## Proteome of wild-type Escherichia coli ATCC 25922 grown in Mueller-Hinton broth (1 to 250 of 2004)

The susceptibility-testing reference strain Escherichia coli ATCC 25922 was cultured in cation-adjusted Mueller-Hinton broth until early stationary phase. Whole-cell lysates were digested with trypsin and analysed by label-free data-independent mass spectrometry. These cultures served as the parent for comparison with a nitroxoline-resistant mutant.

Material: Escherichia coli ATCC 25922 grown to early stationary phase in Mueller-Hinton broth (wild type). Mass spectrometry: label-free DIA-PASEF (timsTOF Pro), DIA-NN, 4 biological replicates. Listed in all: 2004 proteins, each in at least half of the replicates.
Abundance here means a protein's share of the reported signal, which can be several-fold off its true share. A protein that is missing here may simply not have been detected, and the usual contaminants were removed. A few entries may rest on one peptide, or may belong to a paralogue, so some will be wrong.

1. tufB Elongation factor Tu 2 [P0CE48]: 2.2%
2. ompA Outer membrane protein A [P0A910]: 1.9%
3. rpsH Small ribosomal subunit protein uS8 [P0A7W7]: 1.7%
4. gapA Glyceraldehyde-3-phosphate dehydrogenase A [P0A9B2]: 1.6%
5. pflB Formate acetyltransferase 1 [P09373]: 1.5%
6. rpsL Small ribosomal subunit protein uS12 [P0A7S3]: 0.95%
7. aspA Aspartate ammonia-lyase [P0AC38]: 0.93%
8. aceF Dihydrolipoyllysine-residue acetyltransferase component of pyruvate dehydrogenase complex [P06959]: 0.92%
9. ridA 2-iminobutanoate/2-iminopropanoate deaminase [P0AF93]: 0.85%
10. glyA Serine hydroxymethyltransferase [P0A825]: 0.85%
11. eno Enolase [P0A6P9]: 0.83%
12. rpsO Small ribosomal subunit protein uS15 [P0ADZ4]: 0.83%
13. rpsC Small ribosomal subunit protein uS3 [P0A7V3]: 0.81%
14. atpA ATP synthase subunit alpha [P0ABB0]: 0.75%
15. rpsK Small ribosomal subunit protein uS11 [P0A7R9]: 0.74%
16. fabB 3-oxoacyl-[acyl-carrier-protein] synthase 1 [P0A953]: 0.73%
17. rpmD Large ribosomal subunit protein uL30 [P0AG51]: 0.73%
18. groEL Chaperonin GroEL [P0A6F5]: 0.71%
19. icd Isocitrate dehydrogenase [NADP] [P08200]: 0.71%
20. fabI Enoyl-[acyl-carrier-protein] reductase [NADH] FabI [P0AEK4]: 0.7%
21. rplC Large ribosomal subunit protein uL3 [P60438]: 0.66%
22. rpmG Large ribosomal subunit protein bL33 [P0A7N9]: 0.66%
23. gcvT Aminomethyltransferase [P27248]: 0.66%
24. rpsI Small ribosomal subunit protein uS9 [P0A7X3]: 0.65%
25. rplK Large ribosomal subunit protein uL11 [P0A7J7]: 0.63%
26. groES Co-chaperonin GroES [P0A6F9]: 0.62%
27. rplB Large ribosomal subunit protein uL2 [P60422]: 0.6%
28. lpp Major outer membrane lipoprotein Lpp [P69776]: 0.6%
29. mdh Malate dehydrogenase [P61889]: 0.6%
30. sucC Succinate--CoA ligase [ADP-forming] subunit beta [P0A836]: 0.6%
31. fabG 3-oxoacyl-[acyl-carrier-protein] reductase FabG [P0AEK2]: 0.6%
32. rpsE Small ribosomal subunit protein uS5 [P0A7W1]: 0.59%
33. sucD Succinate--CoA ligase [ADP-forming] subunit alpha [P0AGE9]: 0.58%
34. rplO Large ribosomal subunit protein uL15 [P02413]: 0.56%
35. dnaK Chaperone protein DnaK [P0A6Y8]: 0.55%
36. sdhA Succinate dehydrogenase flavoprotein subunit [P0AC41]: 0.53%
37. rplF Large ribosomal subunit protein uL6 [P0AG55]: 0.5%
38. aspC Aspartate aminotransferase [P00509]: 0.5%
39. aceE Pyruvate dehydrogenase E1 component [P0AFG8]: 0.5%
40. rplV Large ribosomal subunit protein uL22 [P61175]: 0.48%
41. rplA Large ribosomal subunit protein uL1 [P0A7L0]: 0.47%
42. grcA Autonomous glycyl radical cofactor [P68066]: 0.46%
43. tsf Elongation factor Ts [P0A6P1]: 0.46%
44. rplQ Large ribosomal subunit protein bL17 [P0AG44]: 0.45%
45. rpsQ Small ribosomal subunit protein uS17 [P0AG63]: 0.45%
46. malP Maltodextrin phosphorylase [P00490]: 0.44%
47. talB Transaldolase B [P0A870]: 0.42%
48. rpsG Small ribosomal subunit protein uS7 [P02359]: 0.42%
49. pgk Phosphoglycerate kinase [P0A799]: 0.41%
50. atpD ATP synthase subunit beta [P0ABB4]: 0.4%
51. rpsM Small ribosomal subunit protein uS13 [P0A7S9]: 0.4%
52. rplR Large ribosomal subunit protein uL18 [P0C018]: 0.39%
53. rpsU Small ribosomal subunit protein bS21 [P68679]: 0.38%
54. adhE Bifunctional aldehyde-alcohol dehydrogenase AdhE [P0A9Q7]: 0.38%
55. fbaA Fructose-bisphosphate aldolase class 2 [P0AB71]: 0.38%
56. htpG Chaperone protein HtpG [P0A6Z3]: 0.36%
57. skp Chaperone protein Skp [P0AEU7]: 0.36%
58. guaA GMP synthase [glutamine-hydrolyzing] [P04079]: 0.36%
59. gltA Citrate synthase [P0ABH7]: 0.36%
60. ecpC Probable outer membrane usher protein EcpC [P77802]: 0.36%
61. rplE Large ribosomal subunit protein uL5 [P62399]: 0.36%
62. rplD Large ribosomal subunit protein uL4 [P60723]: 0.36%
63. rpmH Large ribosomal subunit protein bL34 [P0A7P5]: 0.35%
64. rpsJ Small ribosomal subunit protein uS10 [P0A7R5]: 0.34%
65. cydB Cytochrome bd-I ubiquinol oxidase subunit 2 [P0ABK2]: 0.34%
66. acnB Aconitate hydratase B [P36683]: 0.33%
67. prs Ribose-phosphate pyrophosphokinase [P0A717]: 0.33%
68. uspF Universal stress protein F [P37903]: 0.33%
69. kdsA 2-dehydro-3-deoxyphosphooctonate aldolase [P0A715]: 0.32%
70. acpP Acyl carrier protein [P0A6A8]: 0.32%
71. rplI Large ribosomal subunit protein bL9 [P0A7R1]: 0.31%
72. purC Phosphoribosylaminoimidazole-succinocarboxamide synthase [P0A7D7]: 0.31%
73. frdA Fumarate reductase flavoprotein subunit [P00363]: 0.31%
74. fusA Elongation factor G [P0A6M8]: 0.3%
75. minE Cell division topological specificity factor [P0A734]: 0.3%
76. pnp Polyribonucleotide nucleotidyltransferase [P05055]: 0.29%
77. tktA Transketolase 1 [P27302]: 0.29%
78. tig Trigger factor [P0A850]: 0.29%
79. rpsB Small ribosomal subunit protein uS2 [P0A7V0]: 0.29%
80. pckA Phosphoenolpyruvate carboxykinase (ATP) [P22259]: 0.28%
81. glcB Malate synthase G [P37330]: 0.28%
82. rplJ Large ribosomal subunit protein uL10 [P0A7J3]: 0.28%
83. rpsD Small ribosomal subunit protein uS4 [P0A7V8]: 0.28%
84. rpoA DNA-directed RNA polymerase subunit alpha [P0A7Z4]: 0.28%
85. sodB Superoxide dismutase [Fe] [P0AGD3]: 0.27%
86. rplL Large ribosomal subunit protein bL12 [P0A7K2]: 0.27%
87. glnA Glutamine synthetase [P0A9C5]: 0.27%
88. sucA 2-oxoglutarate dehydrogenase E1 component [P0AFG3]: 0.26%
89. sucB Dihydrolipoyllysine-residue succinyltransferase component of 2-oxoglutarate dehydrogenase complex [P0AFG6]: 0.25%
90. rpoC DNA-directed RNA polymerase subunit beta' [P0A8T7]: 0.25%
91. crp DNA-binding transcriptional dual regulator CRP [P0ACJ8]: 0.25%
92. cydA Cytochrome bd-I ubiquinol oxidase subunit 1 [P0ABJ9]: 0.25%
93. pykA Pyruvate kinase II [P21599]: 0.24%
94. hupA DNA-binding protein HU-alpha [P0ACF0]: 0.24%
95. fabF 3-oxoacyl-[acyl-carrier-protein] synthase 2 [P0AAI5]: 0.24%
96. rpsA Small ribosomal subunit protein bS1 [P0AG67]: 0.24%
97. lysU Lysine--tRNA ligase, heat inducible [P0A8N5]: 0.23%
98. ahpC Alkyl hydroperoxide reductase C [P0AE08]: 0.23%
99. rpmB Large ribosomal subunit protein bL28 [P0A7M2]: 0.23%
100. putA Bifunctional protein PutA [P09546]: 0.23%
101. rpsF Small ribosomal subunit protein bS6 [P02358]: 0.23%
102. katG Catalase-peroxidase [P13029]: 0.22%
103. rpmA Large ribosomal subunit protein bL27 [P0A7L8]: 0.22%
104. rplX Large ribosomal subunit protein uL24 [P60624]: 0.22%
105. tdcF Putative reactive intermediate deaminase TdcF [P0AGL2]: 0.22%
106. pykF Pyruvate kinase I [P0AD61]: 0.21%
107. rplU Large ribosomal subunit protein bL21 [P0AG48]: 0.21%
108. pta Phosphate acetyltransferase [P0A9M8]: 0.21%
109. thrS Threonine--tRNA ligase [P0A8M3]: 0.21%
110. rpmC Large ribosomal subunit protein uL29 [P0A7M6]: 0.21%
111. ihfA Integration host factor subunit alpha [P0A6X7]: 0.2%
112. uspA Universal stress protein A [P0AED0]: 0.2%
113. oppA Periplasmic oligopeptide-binding protein OppA [P23843]: 0.2%
114. yfbU UPF0304 protein YfbU [P0A8W8]: 0.2%
115. yeaD Putative glucose-6-phosphate 1-epimerase [P39173]: 0.2%
116. lpdA Dihydrolipoyl dehydrogenase [P0A9P0]: 0.2%
117. lacZ Beta-galactosidase [P00722]: 0.2%
118. clpB Chaperone protein ClpB [P63284]: 0.2%
119. rplT Large ribosomal subunit protein bL20 [P0A7L3]: 0.19%
120. galE UDP-glucose 4-epimerase [P09147]: 0.19%
121. atpH ATP synthase subunit delta [P0ABA4]: 0.19%
122. rpoB DNA-directed RNA polymerase subunit beta [P0A8V2]: 0.19%
123. ydiJ D-2-hydroxyglutarate dehydrogenase [P77748]: 0.19%
124. malE Maltose/maltodextrin-binding periplasmic protein [P0AEX9]: 0.18%
125. nuoB NADH-quinone oxidoreductase subunit B [P0AFC7]: 0.18%
126. upp Uracil phosphoribosyltransferase [P0A8F0]: 0.18%
127. nrdA Ribonucleoside-diphosphate reductase 1 subunit alpha [P00452]: 0.18%
128. ahpF Alkyl hydroperoxide reductase subunit F [P35340]: 0.18%
129. crr PTS system glucose-specific EIIA component [P69783]: 0.18%
130. tmaR Pole-localizer protein TmaR [P0A8M6]: 0.17%
131. asd Aspartate-semialdehyde dehydrogenase [P0A9Q9]: 0.17%
132. ansB L-asparaginase 2 [P00805]: 0.17%
133. ppsA Phosphoenolpyruvate synthase [P23538]: 0.17%
134. rpsS Small ribosomal subunit protein uS19 [P0A7U3]: 0.17%
135. yncE Uncharacterized protein YncE [P76116]: 0.17%
136. ydfZ Putative selenoprotein YdfZ [P64463]: 0.17%
137. gnd 6-phosphogluconate dehydrogenase, decarboxylating [P00350]: 0.17%
138. tpx Thiol peroxidase [P0A862]: 0.17%
139. ptsH Phosphocarrier protein HPr [P0AA04]: 0.16%
140. ucpA Oxidoreductase UcpA [P37440]: 0.16%
141. tdcE PFL-like enzyme TdcE [P42632]: 0.16%
142. pfkA ATP-dependent 6-phosphofructokinase isozyme 1 [P0A796]: 0.16%
143. manX PTS system mannose-specific EIIAB component [P69797]: 0.16%
144. maeB NADP-dependent malic enzyme [P76558]: 0.16%
145. ompC Outer membrane porin C [P06996]: 0.15%
146. argI/argF Ornithine carbamoyltransferase subunit I [P04391]: 0.15%
147. hemL Glutamate-1-semialdehyde 2,1-aminomutase [P23893]: 0.15%
148. guaB Inosine-5'-monophosphate dehydrogenase [P0ADG7]: 0.15%
149. minD Septum site-determining protein MinD [P0AEZ3]: 0.15%
150. trxA Thioredoxin 1 [P0AA25]: 0.14%
151. efp Elongation factor P [P0A6N4]: 0.14%
152. galM Aldose 1-epimerase [P0A9C3]: 0.14%
153. macB Macrolide export ATP-binding/permease protein MacB [P75831]: 0.14%
154. rplS Large ribosomal subunit protein bL19 [P0A7K6]: 0.14%
155. mgsA Methylglyoxal synthase [P0A731]: 0.14%
156. atpG ATP synthase gamma chain [P0ABA6]: 0.14%
157. alaS Alanine--tRNA ligase [P00957]: 0.14%
158. accA Acetyl-coenzyme A carboxylase carboxyl transferase subunit alpha [P0ABD5]: 0.14%
159. acs Acetyl-coenzyme A synthetase [P27550]: 0.14%
160. eda KHG/KDPG aldolase [P0A955]: 0.13%
161. ptsI Phosphoenolpyruvate-protein phosphotransferase [P08839]: 0.13%
162. ydjA Putative NAD(P)H nitroreductase YdjA [P0ACY1]: 0.13%
163. rpsR Small ribosomal subunit protein bS18 [P0A7T7]: 0.13%
164. lamB Maltoporin [P02943]: 0.13%
165. glmS Glutamine--fructose-6-phosphate aminotransferase [isomerizing] [P17169]: 0.13%
166. yebC Probable transcriptional regulatory protein YebC [P0A8A0]: 0.13%
167. pgm Phosphoglucomutase [P36938]: 0.13%
168. ompF Outer membrane porin F [P02931]: 0.13%
169. gpt Xanthine-guanine phosphoribosyltransferase [P0A9M5]: 0.13%
170. gcvP Glycine dehydrogenase (decarboxylating) [P33195]: 0.13%
171. accD Acetyl-coenzyme A carboxylase carboxyl transferase subunit beta [P0A9Q5]: 0.12%
172. serS Serine--tRNA ligase [P0A8L1]: 0.12%
173. deoD Purine nucleoside phosphorylase DeoD-type [P0ABP8]: 0.12%
174. gpmA 2,3-bisphosphoglycerate-dependent phosphoglycerate mutase [P62707]: 0.12%
175. fabD Malonyl CoA-acyl carrier protein transacylase [P0AAI9]: 0.12%
176. ubiK Ubiquinone biosynthesis accessory factor UbiK [Q46868]: 0.12%
177. lon Lon protease [P0A9M0]: 0.11%
178. pheS Phenylalanine--tRNA ligase alpha subunit [P08312]: 0.11%
179. ribE 6,7-dimethyl-8-ribityllumazine synthase [P61714]: 0.11%
180. murA UDP-N-acetylglucosamine 1-carboxyvinyltransferase [P0A749]: 0.11%
181. fliC Flagellin [P04949]: 0.11%
182. nuoG NADH-quinone oxidoreductase subunit G [P33602]: 0.11%
183. csrA Carbon storage regulator [P69913]: 0.11%
184. sspA Stringent starvation protein A [P0ACA3]: 0.11%
185. elbB Glyoxalase ElbB [P0ABU5]: 0.11%
186. carB Carbamoyl phosphate synthase large chain [P00968]: 0.11%
187. mreB Cell shape-determining protein MreB [P0A9X4]: 0.11%
188. ydcH Uncharacterized protein YdcH [P0ACW6]: 0.11%
189. asnS Asparagine--tRNA ligase [P0A8M0]: 0.11%
190. rmf Ribosome modulation factor [P0AFW2]: 0.11%
191. fumA Fumarate hydratase class I, aerobic [P0AC33]: 0.11%
192. tolC Outer membrane protein TolC [P02930]: 0.11%
193. cysK Cysteine synthase A [P0ABK5]: 0.11%
194. clpP ATP-dependent Clp protease proteolytic subunit [P0A6G7]: 0.11%
195. nrdB Ribonucleoside-diphosphate reductase 1 subunit beta [P69924]: 0.11%
196. hsdR Type I restriction enzyme EcoKI endonuclease subunit [P08956]: 0.11%
197. purB Adenylosuccinate lyase [P0AB89]: 0.11%
198. rpmE Large ribosomal subunit protein bL31 [P0A7M9]: 0.11%
199. dxs 1-deoxy-D-xylulose-5-phosphate synthase [P77488]: 0.1%
200. rpsT Small ribosomal subunit protein bS20 [P0A7U7]: 0.1%
201. atpF ATP synthase subunit b [P0ABA0]: 0.1%
202. adk Adenylate kinase [P69441]: 0.1%
203. grpE Protein GrpE [P09372]: 0.1%
204. dksA RNA polymerase-binding transcription factor DksA [P0ABS1]: 0.1%
205. rplN Large ribosomal subunit protein uL14 [P0ADY3]: 0.1%
206. arcA Aerobic respiration control protein ArcA [P0A9Q1]: 0.1%
207. ihfB Integration host factor subunit beta [P0A6Y1]: 0.1%
208. glnS Glutamine--tRNA ligase [P00962]: 0.099%
209. ompR DNA-binding dual transcriptional regulator OmpR [P0AA16]: 0.098%
210. hns DNA-binding protein H-NS [P0ACF8]: 0.098%
211. manB Phosphomannomutase [P24175]: 0.097%
212. tnaA Tryptophanase [P0A853]: 0.097%
213. moaB Molybdenum cofactor biosynthesis protein B [P0AEZ9]: 0.096%
214. hldD ADP-L-glycero-D-manno-heptose-6-epimerase [P67910]: 0.096%
215. purH Bifunctional purine biosynthesis protein PurH [P15639]: 0.096%
216. ppnP Pyrimidine/purine nucleoside phosphorylase [P0C037]: 0.096%
217. gltX Glutamate--tRNA ligase [P04805]: 0.095%
218. selD Selenide, water dikinase [P16456]: 0.095%
219. argS Arginine--tRNA ligase [P11875]: 0.095%
220. ydeN Uncharacterized sulfatase YdeN [P77318]: 0.094%
221. tpiA Triosephosphate isomerase [P0A858]: 0.094%
222. pheT Phenylalanine--tRNA ligase beta subunit [P07395]: 0.093%
223. galT Galactose-1-phosphate uridylyltransferase [P09148]: 0.093%
224. kbl 2-amino-3-ketobutyrate coenzyme A ligase [P0AB77]: 0.093%
225. luxS S-ribosylhomocysteine lyase [P45578]: 0.093%
226. ghrB Glyoxylate/hydroxypyruvate reductase B [P37666]: 0.093%
227. ydgH Protein YdgH [P76177]: 0.093%
228. yggM Uncharacterized protein YggM [P46142]: 0.092%
229. atpC ATP synthase epsilon chain [P0A6E6]: 0.092%
230. panC Pantothenate synthetase [P31663]: 0.091%
231. yfgD Uncharacterized protein YfgD [P76569]: 0.091%
232. nusA Transcription termination/antitermination protein NusA [P0AFF6]: 0.09%
233. rpsN Small ribosomal subunit protein uS14 [P0AG59]: 0.09%
234. ygiN Probable quinol monooxygenase YgiN [P0ADU2]: 0.09%
235. bamA Outer membrane protein assembly factor BamA [P0A940]: 0.09%
236. yajQ Nucleotide-binding protein YajQ [P0A8E7]: 0.09%
237. leuS Leucine--tRNA ligase [P07813]: 0.089%
238. pyrH Uridylate kinase [P0A7E9]: 0.089%
239. pyrI Aspartate carbamoyltransferase regulatory chain [P0A7F3]: 0.089%
240. mglB D-galactose/methyl-galactoside binding periplasmic protein MglB [P0AEE5]: 0.089%
241. ychF Ribosome-binding ATPase YchF [P0ABU2]: 0.089%
242. aspS Aspartate--tRNA ligase [P21889]: 0.087%
243. frr Ribosome-recycling factor [P0A805]: 0.086%
244. rplP Large ribosomal subunit protein uL16 [P0ADY7]: 0.086%
245. manZ PTS system mannose-specific EIID component [P69805]: 0.086%
246. pyrB Aspartate carbamoyltransferase catalytic subunit [P0A786]: 0.085%
247. rne Ribonuclease E [P21513]: 0.085%
248. purT Formate-dependent phosphoribosylglycinamide formyltransferase [P33221]: 0.085%
249. fepE Ferric enterobactin transport protein FepE [P26266]: 0.085%
250. purA Adenylosuccinate synthetase [P0A7D4]: 0.085%

Translation elongation factor Tu, OmpA, glycolytic enzymes and ribosomal proteins dominate, as expected for a bacterial whole-cell lysate. Pyruvate formate-lyase (PflB) ranks among the top five, pointing to fermentative metabolism in the dense culture. Maltodextrin phosphorylase (MalP) is also prominent, consistent with the starch present in Mueller-Hinton broth.